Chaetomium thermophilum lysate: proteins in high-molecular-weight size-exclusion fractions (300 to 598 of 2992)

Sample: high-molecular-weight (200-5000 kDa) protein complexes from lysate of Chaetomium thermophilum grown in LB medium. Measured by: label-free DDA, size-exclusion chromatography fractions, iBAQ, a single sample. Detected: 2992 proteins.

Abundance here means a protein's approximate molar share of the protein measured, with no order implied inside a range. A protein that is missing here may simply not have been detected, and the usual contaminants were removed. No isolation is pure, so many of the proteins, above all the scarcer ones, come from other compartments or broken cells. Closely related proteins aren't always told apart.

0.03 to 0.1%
{"Gene": "CTHT_0000660", "Protein name": "fructose-2,6-bisphosphate 2-phosphatase"}
{"Gene": "CTHT_0000880", "Protein name": "Uncharacterized protein"}
{"Gene": "CTHT_0001560", "Protein name": "Putative ubiquitin fusion degradation protein"}
{"Gene": "CTHT_0002980", "Protein name": "Histone H3"}
{"Gene": "CTHT_0003440", "Protein name": "Arp2/3 complex 34 kDa subunit"}
{"Gene": "CTHT_0003680", "Protein name": "COP9 signalosome complex subunit 4"}
{"Gene": "CTHT_0003760", "Protein name": "Globin-sensor domain-containing protein"}
{"Gene": "CTHT_0004120", "Protein name": "Putative transcription factor involved in RNA polymerase II transcription regulation"}
{"Gene": "CTHT_0004130", "Protein name": "non-specific serine/threonine protein kinase"}
{"Gene": "CTHT_0004740", "Protein name": "ribose-phosphate diphosphokinase"}
{"Gene": "CTHT_0005350", "Protein name": "HECT-type E3 ubiquitin transferase"}
{"Gene": "CTHT_0005590", "Protein name": "Putative Co-chaperone protein"}
{"Gene": "CTHT_0005690", "Protein name": "Small ribosomal subunit protein uS5m"}
{"Gene": "CTHT_0006170", "Protein name": "RuvB-like helicase"}
{"Gene": "CTHT_0006310", "Protein name": "Putative ribosome associated protein"}
{"Gene": "CTHT_0006350", "Protein name": "Pyruvate dehydrogenase E1 component subunit beta, mitochondrial"}
{"Gene": "CTHT_0006820", "Protein name": "RuvB-like helicase"}
{"Gene": "CTHT_0007940", "Protein name": "non-specific serine/threonine protein kinase"}
{"Gene": "CTHT_0008010", "Protein name": "Putative heat shock protein"}
{"Gene": "CTHT_0008710", "Protein name": "Acetolactate synthase small subunit-like protein"}
{"Gene": "CTHT_0008870", "Protein name": "Reverse transcriptase domain-containing protein"}
{"Gene": "CTHT_0009270", "Protein name": "DNA-directed RNA polymerase subunit"}
{"Gene": "CTHT_0009550", "Protein name": "HMG box domain-containing protein"}
{"Gene": "CTHT_0010180", "Protein name": "Protein phosphatase PP2A regulatory subunit B"}
{"Gene": "CTHT_0011460", "Protein name": "Glucosamine 6-phosphate N-acetyltransferase"}
{"Gene": "CTHT_0011710", "Protein name": "Importin N-terminal domain-containing protein"}
{"Gene": "CTHT_0013550", "Protein name": "Uncharacterized protein"}
{"Gene": "CTHT_0014390", "Protein name": "Nascent polypeptide-associated complex subunit beta"}
{"Gene": "CTHT_0016050", "Protein name": "DNA-directed RNA polymerase II subunit RPB3"}
{"Gene": "CTHT_0016060", "Protein name": "GrpE protein homolog"}
{"Gene": "CTHT_0017090", "Protein name": "Histone H1"}
{"Gene": "CTHT_0017430", "Protein name": "Casein kinase substrate phosphoprotein PP28 domain-containing protein"}
{"Gene": "CTHT_0018030", "Protein name": "Transcription elongation factor SPT5"}
{"Gene": "CTHT_0018310", "Protein name": "ATP-dependent RNA helicase DHH1"}
{"Gene": "CTHT_0020680", "Protein name": "FAD-dependent oxidoreductase 2 FAD-binding domain-containing protein"}
{"Gene": "CTHT_0021480", "Protein name": "Serine/threonine-protein kinase RIO1"}
{"Gene": "CTHT_0022050", "Protein name": "Cystathionine beta-synthase"}
{"Gene": "CTHT_0022420", "Protein name": "Glutamate 5-kinase-like protein"}
{"Gene": "CTHT_0022620", "Protein name": "Nuclear cap-binding protein subunit 2"}
{"Gene": "CTHT_0024540", "Protein name": "Eukaryotic translation initiation factor 5-like protein"}
{"Gene": "CTHT_0027110", "Protein name": "E3 ubiquitin ligase complex SCF subunit"}
{"Gene": "CTHT_0027780", "Protein name": "Putative TATA binding protein interacting protein"}
{"Gene": "CTHT_0027970", "Protein name": "Glutamate dehydrogenase"}
{"Gene": "CTHT_0028070", "Protein name": "Putative myosin MYO2 protein"}
{"Gene": "CTHT_0028160", "Protein name": "Serine/threonine-protein phosphatase"}
{"Gene": "CTHT_0028610", "Protein name": "6-phosphofructo-2-kinase/fructose-2, 6-bisphosphatase-like protein"}
{"Gene": "CTHT_0028640", "Protein name": "Dehydrogenase-like protein"}
{"Gene": "CTHT_0028730", "Protein name": "Uncharacterized protein"}
{"Gene": "CTHT_0029220", "Protein name": "Putative rho-GTPase-activating protein"}
{"Gene": "CTHT_0031530", "Protein name": "N-terminal acetyltransferase-like protein"}
{"Gene": "CTHT_0032280", "Protein name": "Ribose-phosphate pyrophosphokinase 1"}
{"Gene": "CTHT_0032500", "Protein name": "Uncharacterized protein"}
{"Gene": "CTHT_0032960", "Protein name": "Putative golgi vesicle protein"}
{"Gene": "CTHT_0033570", "Protein name": "Elongation factor 2"}
{"Gene": "CTHT_0034320", "Protein name": "Kinesin-like protein"}
{"Gene": "CTHT_0034390", "Protein name": "Uncharacterized protein"}
{"Gene": "CTHT_0034680", "Protein name": "U2 small nuclear ribonucleoprotein A'"}
{"Gene": "CTHT_0035120", "Protein name": "Glucose-6-phosphate isomerase"}
{"Gene": "CTHT_0036700", "Protein name": "Calmodulin"}
{"Gene": "CTHT_0036850", "Protein name": "Importin N-terminal domain-containing protein"}
{"Gene": "CTHT_0037180", "Protein name": "glutaminase"}
{"Gene": "CTHT_0037770", "Protein name": "Putative myosin I binding protein"}
{"Gene": "CTHT_0037820", "Protein name": "COP9 signalosome complex subunit 6"}
{"Gene": "CTHT_0038690", "Protein name": "Cns1/TTC4 wheel domain-containing protein"}
{"Gene": "CTHT_0038930", "Protein name": "Uncharacterized protein"}
{"Gene": "CTHT_0039010", "Protein name": "Peroxisomal hydratase-dehydrogenase-epimerase"}
{"Gene": "CTHT_0039150", "Protein name": "Cullin-1"}
{"Gene": "CTHT_0041040", "Protein name": "ABC transporter domain-containing protein"}
{"Gene": "CTHT_0041350", "Protein name": "BSD domain-containing protein"}
{"Gene": "CTHT_0041870", "Protein name": "Actin-related protein 2"}
{"Gene": "CTHT_0042750", "Protein name": "General negative regulator of transcription subunit 1"}
{"Gene": "CTHT_0042770", "Protein name": "Altered inheritance of mitochondria protein 21"}
{"Gene": "CTHT_0042800", "Protein name": "DUF7918 domain-containing protein"}
{"Gene": "CTHT_0043510", "Protein name": "DUF2433 domain-containing protein"}
{"Gene": "CTHT_0044100", "Protein name": "Putative SCP160 protein"}
{"Gene": "CTHT_0044200", "Protein name": "Endoplasmic reticulum chaperone BiP"}
{"Gene": "CTHT_0044420", "Protein name": "Casein kinase II subunit beta"}
{"Gene": "CTHT_0044760", "Protein name": "homocitrate synthase"}
{"Gene": "CTHT_0045510", "Protein name": "DNA-directed RNA polymerase subunit beta"}
{"Gene": "CTHT_0045900", "Protein name": "C-1-tetrahydrofolate synthase, cytoplasmic"}
{"Gene": "CTHT_0047190", "Protein name": "Fe2OG dioxygenase domain-containing protein"}
{"Gene": "CTHT_0048350", "Protein name": "Uncharacterized protein"}
{"Gene": "CTHT_0048450", "Protein name": "Protein transport protein SEC24"}
{"Gene": "CTHT_0048740", "Protein name": "NADH dehydrogenase (Ubiquinone)-like protein"}
{"Gene": "CTHT_0049010", "Protein name": "26S proteasome regulatory subunit rpn12-like protein"}
{"Gene": "CTHT_0049680", "Protein name": "Trehalose-6-phosphate synthase-like protein"}
{"Gene": "CTHT_0050940", "Protein name": "Protein phosphatase 2C homolog 2"}
{"Gene": "CTHT_0051100", "Protein name": "Transcription elongation factor Spt6"}
{"Gene": "CTHT_0051230", "Protein name": "cysteine desulfurase"}
{"Gene": "CTHT_0054050", "Protein name": "U2 small nuclear ribonucleoprotein B'-like protein"}
{"Gene": "CTHT_0054180", "Protein name": "TUG ubiquitin-like domain-containing protein"}
{"Gene": "CTHT_0055110", "Protein name": "Uncharacterized protein"}
{"Gene": "CTHT_0055710", "Protein name": "Alpha,alpha-trehalose phosphate synthase subunit-like protein"}
{"Gene": "CTHT_0055800", "Protein name": "Isocitrate dehydrogenase [NAD] subunit 1, mitochondrial"}
{"Gene": "CTHT_0055830", "Protein name": "UBX domain-containing protein"}
{"Gene": "CTHT_0056450", "Protein name": "Mitochondrial import inner membrane translocase subunit TIM44"}
{"Gene": "CTHT_0057070", "Protein name": "DNA-directed RNA polymerases I and III subunit RPAC1"}
{"Gene": "CTHT_0058240", "Protein name": "Dynein light chain"}
{"Gene": "CTHT_0058480", "Protein name": "DNA-directed RNA polymerase subunit"}
{"Gene": "CTHT_0060070", "Protein name": "Uncharacterized protein"}
{"Gene": "CTHT_0060690", "Protein name": "Histidine biosynthesis trifunctional protein"}
{"Gene": "CTHT_0061050", "Protein name": "Putative pab1-binding protein"}
{"Gene": "CTHT_0061320", "Protein name": "asparaginase"}
{"Gene": "CTHT_0061970", "Protein name": "Putative cap-binding protein"}
{"Gene": "CTHT_0063120", "Protein name": "Mitochondrial outer membrane protein porin"}
{"Gene": "CTHT_0063470", "Protein name": "Translation initiation factor eIF2B subunit beta"}
{"Gene": "CTHT_0065060", "Protein name": "Proteasome subunit beta"}
{"Gene": "CTHT_0065300", "Protein name": "Aminopeptidase-like protein"}
{"Gene": "CTHT_0066510", "Protein name": "Imidazoleglycerol-phosphate dehydratase"}
{"Gene": "CTHT_0066730", "Protein name": "Glutamine-dependent NAD(+) synthetase"}
{"Gene": "CTHT_0067480", "Protein name": "trimethyllysine dioxygenase"}
{"Gene": "CTHT_0067500", "Protein name": "Serine/threonine-protein phosphatase"}
{"Gene": "CTHT_0067780", "Protein name": "Aspartokinase"}
{"Gene": "CTHT_0067810", "Protein name": "Clathrin light chain"}
{"Gene": "CTHT_0069780", "Protein name": "Pyrroline-5-carboxylate reductase"}
{"Gene": "CTHT_0070450", "Protein name": "aspartyl aminopeptidase"}
{"Gene": "CTHT_0071060", "Protein name": "ribonucleoside-diphosphate reductase"}
{"Gene": "CTHT_0071490", "Protein name": "Uncharacterized protein"}
{"Gene": "CTHT_0071550", "Protein name": "MIF4G domain-containing protein"}
{"Gene": "CTHT_0073120", "Protein name": "ATP synthase subunit alpha"}
{"Gene": "CTHT_0074470", "Protein name": "Maintenance of telomere capping protein 1"}
{"Gene": "MLP1", "Protein name": "Protein MLP1 homolog"}
{"Gene": "PAC1", "Protein name": "Nuclear distribution protein PAC1"}
{"Gene": "PIM1", "Protein name": "Lon protease homolog, mitochondrial"}
{"Gene": "SEY1", "Protein name": "GB1/RHD3-type G domain-containing protein"}

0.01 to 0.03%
{"Gene name": "CBF5", "Description": "H/ACA ribonucleoprotein complex subunit CBF5"}
{"Gene name": "CTHT_0001410", "Description": "37S ribosomal protein S25, mitochondrial"}
{"Gene name": "CTHT_0001800", "Description": "Uncharacterized protein"}
{"Gene name": "CTHT_0002040", "Description": "Serine/threonine-protein phosphatase"}
{"Gene name": "CTHT_0002450", "Description": "Phosphoglycerate mutase-like protein"}
{"Gene name": "CTHT_0002700", "Description": "4-hydroxyphenylpyruvate dioxygenase"}
{"Gene name": "CTHT_0003200", "Description": "AMP deaminase"}
{"Gene name": "CTHT_0003250", "Description": "Translation machinery-associated protein 22"}
{"Gene name": "CTHT_0003510", "Description": "TOG domain-containing protein"}
{"Gene name": "CTHT_0003520", "Description": "Splicing factor U2AF subunit"}
{"Gene name": "CTHT_0004050", "Description": "Putative ubiquitin binding protein"}
{"Gene name": "CTHT_0004610", "Description": "Actin-related protein 3"}
{"Gene name": "CTHT_0004810", "Description": "Putative GTP-binding protein"}
{"Gene name": "CTHT_0004880", "Description": "Glyceraldehyde-3-phosphate dehydrogenase"}
{"Gene name": "CTHT_0005620", "Description": "Putative RNA annealing protein"}
{"Gene name": "CTHT_0006060", "Description": "Ubiquitin-like domain-containing protein"}
{"Gene name": "CTHT_0006280", "Description": "PSP proline-rich domain-containing protein"}
{"Gene name": "CTHT_0006480", "Description": "YAG7-like dimerisation domain-containing protein"}
{"Gene name": "CTHT_0006540", "Description": "Ribosomal protein S15-like protein"}
{"Gene name": "CTHT_0006960", "Description": "RNA splicing factor (Pad-1)-like protein"}
{"Gene name": "CTHT_0007300", "Description": "DM2 domain-containing protein"}
{"Gene name": "CTHT_0007400", "Description": "Uncharacterized protein"}
{"Gene name": "CTHT_0008900", "Description": "Putative proteasome regulatory protein"}
{"Gene name": "CTHT_0008950", "Description": "Uncharacterized protein"}
{"Gene name": "CTHT_0008970", "Description": "Peroxisomal targeting signal receptor"}
{"Gene name": "CTHT_0009420", "Description": "Nuclear protein localization protein 4"}
{"Gene name": "CTHT_0009470", "Description": "RNA helicase"}
{"Gene name": "CTHT_0009720", "Description": "Acylphosphatase-like domain-containing protein"}
{"Gene name": "CTHT_0009750", "Description": "Vacuolar protein sorting-associated protein 26-like protein"}
{"Gene name": "CTHT_0009940", "Description": "HTH La-type RNA-binding domain-containing protein"}
{"Gene name": "CTHT_0011310", "Description": "GRIP domain-containing protein"}
{"Gene name": "CTHT_0011900", "Description": "Uncharacterized protein"}
{"Gene name": "CTHT_0012300", "Description": "LYR family protein"}
{"Gene name": "CTHT_0012830", "Description": "Vacuolar ATP synthase subunit e-like protein"}
{"Gene name": "CTHT_0013430", "Description": "Probable endonuclease LCL3"}
{"Gene name": "CTHT_0013650", "Description": "GTP-binding protein rho1-like protein"}
{"Gene name": "CTHT_0013660", "Description": "KOW domain-containing protein"}
{"Gene name": "CTHT_0013680", "Description": "Elongator complex protein 1"}
{"Gene name": "CTHT_0014990", "Description": "Uncharacterized protein"}
{"Gene name": "CTHT_0015010", "Description": "Putative ankyrin repeat protein"}
{"Gene name": "CTHT_0015230", "Description": "Heat shock protein 70-like protein"}
{"Gene name": "CTHT_0016200", "Description": "Putative RNA-binding protein"}
{"Gene name": "CTHT_0016370", "Description": "Aspartic-type endopeptidase-like protein"}
{"Gene name": "CTHT_0016880", "Description": "mRNA 3'-end-processing protein RNA14"}
{"Gene name": "CTHT_0017030", "Description": "Putative ER to golgi transport protein"}
{"Gene name": "CTHT_0017410", "Description": "Eukaryotic translation initiation factor 2A"}
{"Gene name": "CTHT_0018200", "Description": "Zinc finger domain-containing protein"}
{"Gene name": "CTHT_0018890", "Description": "Putative 40S ribosomal protein"}
{"Gene name": "CTHT_0019320", "Description": "Amidohydrolase-related domain-containing protein"}
{"Gene name": "CTHT_0020230", "Description": "Putative sit4-associating protein"}
{"Gene name": "CTHT_0020330", "Description": "TOG domain-containing protein"}
{"Gene name": "CTHT_0021100", "Description": "Cyanovirin-N domain-containing protein"}
{"Gene name": "CTHT_0021170", "Description": "L-ornithine N(5)-monooxygenase [NAD(P)H]"}
{"Gene name": "CTHT_0021400", "Description": "Putative thiamin pyrophosphate binding protein"}
{"Gene name": "CTHT_0022630", "Description": "Large ribosomal subunit protein mL60"}
{"Gene name": "CTHT_0024040", "Description": "Thiamine biosynthetic bifunctional enzyme-like protein"}
{"Gene name": "CTHT_0024090", "Description": "Pre-mRNA-splicing factor RSE1"}
{"Gene name": "CTHT_0024380", "Description": "COP9 signalosome complex subunit 1"}
{"Gene name": "CTHT_0024790", "Description": "UPF0045 protein ECM15-like protein"}
{"Gene name": "CTHT_0025200", "Description": "LysM domain-containing protein"}
{"Gene name": "CTHT_0025670", "Description": "U1 small nuclear ribonucleoprotein 70 kDa-like protein"}
{"Gene name": "CTHT_0025710", "Description": "E3 ubiquitin protein ligase"}
{"Gene name": "CTHT_0025930", "Description": "Cleavage and polyadenylation specificity factor subunit 5"}
{"Gene name": "CTHT_0026190", "Description": "Hsp90 chaperone protein kinase-targeting subunit"}
{"Gene name": "CTHT_0026200", "Description": "Structural maintenance of chromosomes protein"}
{"Gene name": "CTHT_0026420", "Description": "Ubiquitin carboxyl-terminal hydrolase-like protein"}
{"Gene name": "CTHT_0026540", "Description": "YEATS domain-containing protein"}
{"Gene name": "CTHT_0026910", "Description": "Putative universal stress protein"}
{"Gene name": "CTHT_0027560", "Description": "20S-pre-rRNA D-site endonuclease NOB1"}
{"Gene name": "CTHT_0027610", "Description": "RNA splicing factor PRP9-like protein"}
{"Gene name": "CTHT_0028320", "Description": "Protein YOP1"}
{"Gene name": "CTHT_0028470", "Description": "Putative asparagine-rich protein"}
{"Gene name": "CTHT_0028490", "Description": "Histone-binding protein RBBP4-like N-terminal domain-containing protein"}
{"Gene name": "CTHT_0028550", "Description": "DNA replication licensing factor MCM5"}
{"Gene name": "CTHT_0028710", "Description": "Ubiquitin-conjugating enzyme E2 2"}
{"Gene name": "CTHT_0028920", "Description": "Large ribosomal subunit protein mL38"}
{"Gene name": "CTHT_0029340", "Description": "Transcription initiation factor IIF subunit alpha-like protein"}
{"Gene name": "CTHT_0029840", "Description": "Eukaryotic translation initiation factor 5B"}
{"Gene name": "CTHT_0030140", "Description": "DNA-directed RNA polymerases I, II, and III subunit RPABC1"}
{"Gene name": "CTHT_0031220", "Description": "Translation machinery-associated protein 20"}
{"Gene name": "CTHT_0031410", "Description": "Large ribosomal subunit protein uL11m"}
{"Gene name": "CTHT_0031730", "Description": "Enoyl reductase (ER) domain-containing protein"}
{"Gene name": "CTHT_0032490", "Description": "Small ribosomal subunit protein uS4m"}
{"Gene name": "CTHT_0032610", "Description": "GTP-binding protein"}
{"Gene name": "CTHT_0033080", "Description": "ATP-dependent RNA helicase"}
{"Gene name": "CTHT_0033160", "Description": "Protein HGH1 homolog"}
{"Gene name": "CTHT_0033770", "Description": "Uncharacterized protein"}
{"Gene name": "CTHT_0034110", "Description": "DNA replication licensing factor MCM3"}
{"Gene name": "CTHT_0034160", "Description": "Uncharacterized protein"}
{"Gene name": "CTHT_0034550", "Description": "Uncharacterized protein"}
{"Gene name": "CTHT_0034580", "Description": "MoaB/Mog domain-containing protein"}
{"Gene name": "CTHT_0035420", "Description": "PWI domain-containing protein"}
{"Gene name": "CTHT_0035920", "Description": "Uncharacterized protein"}
{"Gene name": "CTHT_0038060", "Description": "Uncharacterized protein"}
{"Gene name": "CTHT_0038300", "Description": "tRNA (guanine(26)-N(2))-dimethyltransferase"}
{"Gene name": "CTHT_0039390", "Description": "Putative GTP-binding protein"}
{"Gene name": "CTHT_0041360", "Description": "Putative 20S pre-rRNA protein"}
{"Gene name": "CTHT_0041440", "Description": "Putative membrane bound hemoprotein"}
{"Gene name": "CTHT_0041640", "Description": "Peptidase M20 dimerisation domain-containing protein"}
{"Gene name": "CTHT_0041820", "Description": "Cyclin-dependent kinase 1"}
{"Gene name": "CTHT_0044520", "Description": "homogentisate 1,2-dioxygenase"}
{"Gene name": "CTHT_0045060", "Description": "Small ribosomal subunit protein mS35 mitochondrial conserved domain-containing protein"}
{"Gene name": "CTHT_0045260", "Description": "Tyrosine--tRNA ligase"}
{"Gene name": "CTHT_0048550", "Description": "RRM domain-containing protein"}
{"Gene name": "CTHT_0048920", "Description": "Importin N-terminal domain-containing protein"}
{"Gene name": "CTHT_0049080", "Description": "Arginase"}
{"Gene name": "CTHT_0049250", "Description": "RNA polymerase II subunit A C-terminal domain phosphatase"}
{"Gene name": "CTHT_0050630", "Description": "AP-1 complex subunit mu-1-like protein"}
{"Gene name": "CTHT_0051090", "Description": "MAP kinase kinase-like protein"}
{"Gene name": "CTHT_0051550", "Description": "Uncharacterized protein"}
{"Gene name": "CTHT_0051590", "Description": "OTU domain-containing protein"}
{"Gene name": "CTHT_0051750", "Description": "COP9 signalosome complex subunit 3 N-terminal helical repeats domain-containing protein"}
{"Gene name": "CTHT_0052280", "Description": "Ubiquitin-like modifier-activating enzyme ATG7"}
{"Gene name": "CTHT_0052770", "Description": "type I protein arginine methyltransferase"}
{"Gene name": "CTHT_0053160", "Description": "Putative nuclear fusion protein"}
{"Gene name": "CTHT_0053970", "Description": "GTP-binding nuclear protein"}
{"Gene name": "CTHT_0054040", "Description": "Actin-related protein 2/3 complex subunit"}
{"Gene name": "CTHT_0054070", "Description": "Uncharacterized protein"}
{"Gene name": "CTHT_0054290", "Description": "Inorganic pyrophosphatase"}
{"Gene name": "CTHT_0054450", "Description": "C2H2-type domain-containing protein"}
{"Gene name": "CTHT_0055570", "Description": "histone deacetylase"}
{"Gene name": "CTHT_0055790", "Description": "Methyltransferase-like protein"}
{"Gene name": "CTHT_0055850", "Description": "RRM domain-containing protein"}
{"Gene name": "CTHT_0056400", "Description": "E3 ubiquitin-protein ligase"}
{"Gene name": "CTHT_0056990", "Description": "Putative dynein intermediate chain protein"}
{"Gene name": "CTHT_0057250", "Description": "Small ribosomal subunit protein mS29"}
{"Gene name": "CTHT_0057340", "Description": "Uncharacterized protein"}
{"Gene name": "CTHT_0057510", "Description": "RNA polymerase II-like protein"}
{"Gene name": "CTHT_0058280", "Description": "DNA-directed RNA polymerases I, II, and III subunit RPABC5"}
{"Gene name": "CTHT_0058670", "Description": "Myosin-1"}
{"Gene name": "CTHT_0058870", "Description": "Guanine nucleotide exchange factor synembryn-like protein"}
{"Gene name": "CTHT_0059350", "Description": "V-type proton ATPase subunit C"}
{"Gene name": "CTHT_0059960", "Description": "Uncharacterized protein"}
{"Gene name": "CTHT_0060270", "Description": "6-phosphogluconate dehydrogenase, decarboxylating"}
{"Gene name": "CTHT_0061330", "Description": "Nucleosome assembly protein"}
{"Gene name": "CTHT_0061360", "Description": "3-hydroxyisobutyryl-CoA hydrolase"}
{"Gene name": "CTHT_0061600", "Description": "Small ribosomal subunit protein mS41"}
{"Gene name": "CTHT_0061690", "Description": "Nuclease-like protein"}
{"Gene name": "CTHT_0061820", "Description": "CTLH domain-containing protein"}
{"Gene name": "CTHT_0061850", "Description": "Importin N-terminal domain-containing protein"}
{"Gene name": "CTHT_0062040", "Description": "Elongator complex protein 2"}
{"Gene name": "CTHT_0063010", "Description": "Glutamine synthetase"}
{"Gene name": "CTHT_0063460", "Description": "H/ACA ribonucleoprotein complex subunit 2"}
{"Gene name": "CTHT_0064360", "Description": "Uncharacterized protein"}
{"Gene name": "CTHT_0064500", "Description": "Importin beta-4 subunit-like protein"}
{"Gene name": "CTHT_0064980", "Description": "tRNA (adenine(58)-N(1))-methyltransferase catalytic subunit TRM61"}
{"Gene name": "CTHT_0066280", "Description": "Presequence protease, mitochondrial"}
{"Gene name": "CTHT_0066300", "Description": "ribose-phosphate diphosphokinase"}
{"Gene name": "CTHT_0066330", "Description": "Structural maintenance of chromosomes protein"}
{"Gene name": "CTHT_0067850", "Description": "AP-1 complex subunit gamma"}
{"Gene name": "CTHT_0067960", "Description": "Ubiquitin carboxyl-terminal hydrolase"}
{"Gene name": "CTHT_0067980", "Description": "rRNA 2'-O-methyltransferase fibrillarin"}
{"Gene name": "CTHT_0068240", "Description": "Branchpoint-bridging protein"}
{"Gene name": "CTHT_0068290", "Description": "Putative vacuolar protein sorting-associated protein"}
{"Gene name": "CTHT_0068740", "Description": "Putative ABC transporter protein"}
{"Gene name": "CTHT_0068790", "Description": "Elongator complex protein 3"}
{"Gene name": "CTHT_0069360", "Description": "Serine/threonine-protein phosphatase"}
{"Gene name": "CTHT_0070840", "Description": "RNA polymerase II-associated protein"}
{"Gene name": "CTHT_0071140", "Description": "Putative polyadenylated RNA protein"}
{"Gene name": "CTHT_0071250", "Description": "Putative pre-mRNA splicing factor"}
{"Gene name": "CTHT_0071450", "Description": "sphingolipid C(9)-methyltransferase"}
{"Gene name": "CTHT_0072980", "Description": "Sm protein B"}
{"Gene name": "CTHT_0073050", "Description": "Putative ER to golgi transport protein"}
{"Gene name": "CTHT_0073810", "Description": "GTP-binding protein ypt5"}
{"Gene name": "CTHT_0074530", "Description": "WW domain-containing protein"}
{"Gene name": "CTHT_m000140", "Description": "Ribosomal protein S3"}
{"Gene name": "EFM4", "Description": "Protein-lysine N-methyltransferase EFM4"}
{"Gene name": "HT_0033460", "Description": "Symportin 1"}
{"Gene name": "MCM7", "Description": "DNA replication licensing factor MCM7"}
{"Gene name": "NUP56", "Description": "Nucleoporin NUP56"}
{"Gene name": "NUP82", "Description": "Nucleoporin NUP82"}
{"Gene name": "PNO1", "Description": "Pre-rRNA-processing protein PNO1"}
{"Gene name": "POM33", "Description": "Nucleoporin POM33"}
{"Gene name": "TIF6", "Description": "Eukaryotic translation initiation factor 6"}